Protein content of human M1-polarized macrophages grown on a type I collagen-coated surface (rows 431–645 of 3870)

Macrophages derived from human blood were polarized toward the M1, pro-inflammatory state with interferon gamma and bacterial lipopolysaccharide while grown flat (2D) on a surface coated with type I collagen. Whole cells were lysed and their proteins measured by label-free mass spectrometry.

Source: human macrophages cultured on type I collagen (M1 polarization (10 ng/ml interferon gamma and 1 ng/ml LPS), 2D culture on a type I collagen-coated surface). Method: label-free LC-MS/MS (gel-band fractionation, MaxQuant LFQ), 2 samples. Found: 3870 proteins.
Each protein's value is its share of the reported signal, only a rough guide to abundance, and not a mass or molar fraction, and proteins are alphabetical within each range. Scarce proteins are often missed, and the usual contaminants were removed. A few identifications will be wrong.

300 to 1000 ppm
ACTR1A, Alpha-centractin [P61163]
ALDH9A1, 4-trimethylaminobutyraldehyde dehydrogenase [P49189]
ALOX5AP, Arachidonate 5-lipoxygenase-activating protein [P20292]
ANXA11, Annexin A11 [P50995]
ANXA7, Annexin A7 [P20073]
AP2M1, AP-2 complex subunit mu [Q96CW1]
AP3D1, AP-3 complex subunit delta-1 [O14617]
APMAP, Adipocyte plasma membrane-associated protein [Q9HDC9]
APOBR, Apolipoprotein B receptor [Q0VD83]
ARF6, ADP-ribosylation factor 6 [P62330]
ARL6IP5, PRA1 family protein 3 [O75915]
ATP5MG, ATP synthase F(0) complex subunit g, mitochondrial [O75964]
ATP6V0A1, V-type proton ATPase 116 kDa subunit a 1 [Q93050]
ATP6V1H, V-type proton ATPase subunit H [Q9UI12]
BCAP31, B-cell receptor-associated protein 31 [P51572]
CAPN2, Calpain-2 catalytic subunit [P17655]
CCDC88A, Girdin [Q3V6T2]
CCT3, T-complex protein 1 subunit gamma [P49368]
CCT5, T-complex protein 1 subunit epsilon [P48643]
CCT6A, T-complex protein 1 subunit zeta [P40227]
CD38, ADP-ribosyl cyclase/cyclic ADP-ribose hydrolase 1 [P28907]
CD74-Ntrk1, Tyrosine-protein kinase receptor [U6FVB0]
CLIC4, Chloride intracellular channel protein 4 [Q9Y696]
COLGALT1, Procollagen galactosyltransferase 1 [Q8NBJ5]
COPB1, Coatomer subunit beta [P53618]
CORO1B, Coronin-1B [Q9BR76]
COX4I1, Cytochrome c oxidase subunit 4 isoform 1, mitochondrial [P13073]
CPT1A, Carnitine O-palmitoyltransferase 1, liver isoform [P50416]
CPVL, Probable serine carboxypeptidase CPVL [Q9H3G5]
CS, Citrate synthase, mitochondrial [O75390]
CTSA, Lysosomal protective protein [P10619]
CYCS, Cytochrome c [P99999]
DBNL, Drebrin-like protein [Q9UJU6]
DDX17, Probable ATP-dependent RNA helicase DDX17 [Q92841]
DDX39B, Spliceosome RNA helicase DDX39B [Q13838]
DECR1, 2,4-dienoyl-CoA reductase [(3E)-enoyl-CoA-producing], mitochondrial [Q16698]
DMXL2, DmX-like protein 2 [Q8TDJ6]
DNAJC13, DnaJ homolog subfamily C member 13 [O75165]
DNM2, Dynamin-2 [P50570]
DOCK8, Dedicator of cytokinesis protein 8 [Q8NF50]
EIF3A, Eukaryotic translation initiation factor 3 subunit A [Q14152]
EIF4G1, Eukaryotic translation initiation factor 4 gamma 1 [Q04637]
EPHX1, Epoxide hydrolase 1 [P07099]
ERO1A, ERO1-like protein alpha [Q96HE7]
ERP44, Endoplasmic reticulum resident protein 44 [Q9BS26]
ESYT1, Extended synaptotagmin-1 [Q9BSJ8]
ETFB, Electron transfer flavoprotein subunit beta [P38117]
FASN, Fatty acid synthase [P49327]
FH, Fumarate hydratase, mitochondrial [P07954]
GCN1, Stalled ribosome sensor GCN1 [Q92616]
GLIPR2, Golgi-associated plant pathogenesis-related protein 1 [Q9H4G4]
GLRX, Glutaredoxin-1 [P35754]
GNPDA1, Glucosamine-6-phosphate deaminase 1 [P46926]
GNS, N-acetylglucosamine-6-sulfatase [P15586]
GPD2, Glycerol-3-phosphate dehydrogenase, mitochondrial [P43304]
HDLBP, Vigilin [Q00341]
HEBP1, Heme-binding protein 1 [Q9NRV9]
HK3, Hexokinase-3 [P52790]
HLA-DRA, HLA class II histocompatibility antigen, DR alpha chain [P01903]
HNRNPA3, Heterogeneous nuclear ribonucleoprotein A3 [P51991]
HNRNPD, Heterogeneous nuclear ribonucleoprotein D0 [Q14103]
HSD17B12, Very-long-chain 3-oxoacyl-CoA reductase [Q53GQ0]
HSPB1, Heat shock protein beta-1 [P04792]
HSPE1, 10 kDa heat shock protein, mitochondrial [P61604]
HSPE1-MOB4, 10 kDa heat shock protein, mitochondrial [S4R3N1]
IFIT3, Interferon-induced protein with tetratricopeptide repeats 3 [O14879]
ITGAL, Integrin alpha-L [P20701]
ITGAM, Integrin alpha-M [P11215]
KIF5B, Kinesin-1 heavy chain [P33176]
KRAS, GTPase KRas [P01116]
LACTB, Serine beta-lactamase-like protein LACTB, mitochondrial [P83111]
LMAN2, Vesicular integral-membrane protein VIP36 [Q12907]
LRPPRC, Leucine-rich PPR motif-containing protein, mitochondrial [P42704]
LRRFIP1, Leucine-rich repeat flightless-interacting protein 1 [Q32MZ4]
LRRK2, Leucine-rich repeat serine/threonine-protein kinase 2 [Q5S007]
MANF, Mesencephalic astrocyte-derived neurotrophic factor [P55145]
MAP4, Microtubule-associated protein 4 [P27816]
MAPK1, Mitogen-activated protein kinase 1 [P28482]
MGST1, Microsomal glutathione S-transferase 1 [P10620]
MPP1, 55 kDa erythrocyte membrane protein [Q00013]
MTPN, Myotrophin [P58546]
MYO1G, Unconventional myosin-Ig [B0I1T2]
MYO5A, Unconventional myosin-Va [Q9Y4I1]
NCF4, Neutrophil cytosol factor 4 [Q15080]
NCKAP1L, Nck-associated protein 1-like [P55160]
NCL, Nucleolin [P19338]
NFKB2, Nuclear factor NF-kappa-B p100 subunit [Q00653]
NMES1, Normal mucosa of esophagus-specific gene 1 protein [Q9C002]
NPL, N-acetylneuraminate lyase [Q9BXD5]
NUMA1, Nuclear mitotic apparatus protein 1 [H0YFY6]
OGDH, 2-oxoglutarate dehydrogenase complex component E1 [Q02218]
OSTF1, Osteoclast-stimulating factor 1 [Q92882]
PC, Pyruvate carboxylase, mitochondrial [P11498]
PDXK, Pyridoxal kinase [O00764]
PLD3, 5'-3' exonuclease PLD3 [Q8IV08]
PLIN3, Perilipin-3 [O60664]
POR, NADPH--cytochrome P450 reductase [P16435]
PPA1, Inorganic pyrophosphatase [Q15181]
PPP2R1A, Serine/threonine-protein phosphatase 2A 65 kDa regulatory subunit A alpha isoform [P30153]
PRKAR1A, cAMP-dependent protein kinase type I-alpha regulatory subunit [P10644]
PSMA3, Proteasome subunit alpha type-3 [P25788]
PSMA4, Proteasome subunit alpha type-4 [P25789]
PSMB2, Proteasome subunit beta type-2 [P49721]
PSMB3, Proteasome subunit beta type-3 [P49720]
PSMB4, Proteasome subunit beta type-4 [P28070]
PSMD1, 26S proteasome non-ATPase regulatory subunit 1 [Q99460]
PTBP1, Polypyrimidine tract-binding protein 1 [P26599]
PYGL, Glycogen phosphorylase, liver form [P06737]
RAB18, Ras-related protein Rab-18 [Q9NP72]
RAB1A, Ras-related protein Rab-1A [P62820]
RAB8A, Ras-related protein Rab-8A [P61006]
RAC1, Ras-related C3 botulinum toxin substrate 1 [P63000]
RAP1B/RAP1BL, Ras-related protein Rap-1b [P61224]
RPL10A, Large ribosomal subunit protein uL1 [P62906]
RPL13A/RPL13AP3, Large ribosomal subunit protein uL13 [P40429]
RPL15, Large ribosomal subunit protein eL15 [P61313]
RPL17, Large ribosomal subunit protein uL22 [P18621]
RPL18, Large ribosomal subunit protein eL18 [Q07020]
RPL18A, Large ribosomal subunit protein eL20 [Q02543]
RPL23A, Large ribosomal subunit protein uL23 [P62750]
RPL24, Large ribosomal subunit protein eL24 [P83731]
RPL27A, Large ribosomal subunit protein uL15 [P46776]
RPL4, Large ribosomal subunit protein uL4 [P36578]
RPL5, Large ribosomal subunit protein uL18 [P46777]
RPL8, Large ribosomal subunit protein uL2 [P62917]
RPLP2, Large ribosomal subunit protein P2 [P05387]
RPS10/RPS10P5, Small ribosomal subunit protein eS10 [P46783]
RPS17, Small ribosomal subunit protein eS17 [P08708]
RPS25, Small ribosomal subunit protein eS25 [P62851]
RPS4X, Small ribosomal subunit protein eS4, X isoform [P62701]
RPS6, Small ribosomal subunit protein eS6 [P62753]
SAR1A, Small COPII coat GTPase SAR1A [Q9NR31]
SCP2, Sterol carrier protein 2 [P22307]
SCPEP1, Retinoid-inducible serine carboxypeptidase [Q9HB40]
SDCBP, Syntenin-1 [O00560]
SEC31A, Protein transport protein Sec31A [O94979]
SERPINB6, Serpin B6 [P35237]
SFXN3, Sideroflexin-3 [Q9BWM7]
SGPL1, Sphingosine-1-phosphate lyase 1 [O95470]
SIRPA/SIRPB1, Tyrosine-protein phosphatase non-receptor type substrate 1 [P78324]
SNRNP200, U5 small nuclear ribonucleoprotein 200 kDa helicase [O75643]
SNX3, Sorting nexin-3 [O60493]
SSR4, Translocon-associated protein subunit delta [P51571]
STAT3, Signal transducer and activator of transcription 3 [P40763]
STIP1, Stress-induced-phosphoprotein 1 [P31948]
SYNCRIP, Heterogeneous nuclear ribonucleoprotein Q [O60506]
TAPBP, Tapasin [O15533]
THEMIS2, Protein THEMIS2 [Q5TEJ8]
TMED10, Transmembrane emp24 domain-containing protein 10 [P49755]
TNS3, Tensin-3 [Q68CZ2]
TPD52L2, Tumor protein D54 [O43399]
TPR, Nucleoprotein TPR [P12270]
UBE2N, Ubiquitin-conjugating enzyme E2 N [P61088]
UBE2V1, Ubiquitin-conjugating enzyme E2 variant 1 [Q13404]
UBR4, E3 ubiquitin-protein ligase UBR4 [Q5T4S7]
UQCRC1, Cytochrome b-c1 complex subunit 1, mitochondrial [P31930]
UQCRC2, Cytochrome b-c1 complex subunit 2, mitochondrial [P22695]
USP9X, Ubiquitin carboxyl-terminal hydrolase 9X [Q93008]
VPS26A, Vacuolar protein sorting-associated protein 26A [O75436]
WASHC4, WASH complex subunit 4 [Q2M389]
XRCC5, X-ray repair cross-complementing protein 5 [P13010]
ZYX, Zyxin [Q15942]

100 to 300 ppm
ADH5, Alcohol dehydrogenase class-3 [P11766]
AP2A2, AP-2 complex subunit alpha-2 [O94973]
AP3B1, AP-3 complex subunit beta-1 [O00203]
APEH, Acylamino-acid-releasing enzyme [P13798]
APEX1, DNA repair nuclease/redox regulator APEX1 [P27695]
ARAP1, Arf-GAP with Rho-GAP domain, ANK repeat and PH domain-containing protein 1 [Q96P48]
ASPH, Aspartyl/asparaginyl beta-hydroxylase [Q12797]
ATL3, Atlastin-3 [Q6DD88]
ATP6V0C, V-type proton ATPase 16 kDa proteolipid subunit c [P27449]
CAST, Calpastatin [P20810]
CD68, Macrosialin [P34810]
COPZ1, Coatomer subunit zeta-1 [P61923]
CORO7, Coronin-7 [P57737]
COX2, Cytochrome c oxidase subunit 2 [X5C6M5]
CYBA, Cytochrome b-245 light chain [P13498]
DARS1, Aspartate--tRNA ligase, cytoplasmic [P14868]
DHRS7, Dehydrogenase/reductase SDR family member 7 [Q9Y394]
DLD, Dihydrolipoyl dehydrogenase, mitochondrial [P09622]
DPP3, Dipeptidyl peptidase 3 [Q9NY33]
EEF1B2, Elongation factor 1-beta [P24534]
EIF2S3/EIF2S3B, Eukaryotic translation initiation factor 2 subunit 3 [P41091]
ELMO2, Engulfment and cell motility protein 2 [Q96JJ3]
ETHE1, Persulfide dioxygenase ETHE1, mitochondrial [O95571]
GALM, Galactose mutarotase [Q96C23]
GBP2, Guanylate-binding protein 2 [P32456]
ITPR2, Inositol 1,4,5-trisphosphate-gated calcium channel ITPR2 [Q14571]
LILRB1, LIR-1 [D9IDM4]
LYZ, Lysozyme C [P61626]
MIF, Macrophage migration inhibitory factor [P14174]
MTHFD1, C-1-tetrahydrofolate synthase, cytoplasmic [P11586]
MYDGF, Myeloid-derived growth factor [Q969H8]
NARS1, Asparagine--tRNA ligase, cytoplasmic [O43776]
OTUB1, Ubiquitin thioesterase OTUB1 [Q96FW1]
PA2G4, Proliferation-associated protein 2G4 [Q9UQ80]
PGM2, Phosphopentomutase [Q96G03]
PICALM, Phosphatidylinositol-binding clathrin assembly protein [Q13492]
PSMD13, 26S proteasome non-ATPase regulatory subunit 13 [Q9UNM6]
RAP2B, Ras-related protein Rap-2b [P61225]
REEP5, Receptor expression-enhancing protein 5 [Q00765]
RPS19, Small ribosomal subunit protein eS19 [P39019]
RPS21, Small ribosomal subunit protein eS21 [P63220]
S100A6, Protein S100-A6 [P06703]
SEC23B, Protein transport protein Sec23B [Q15437]
SF3B3, Splicing factor 3B subunit 3 [Q15393]
SH3BP1, SH3 domain-binding protein 1 [Q9Y3L3]
SIGLEC1, Sialoadhesin [Q9BZZ2]
SLC25A20, Mitochondrial carnitine/acylcarnitine carrier protein [O43772]
STT3A, Dolichyl-diphosphooligosaccharide--protein glycosyltransferase subunit STT3A [P46977]
TFRC, Transferrin receptor protein 1 [P02786]
TPT1, Translationally-controlled tumor protein [P13693]
TUBB2A, Tubulin beta-2A chain [Q13885]
TUBB8, Tubulin beta-8 chain [Q3ZCM7]
USO1, General vesicular transport factor p115 [O60763]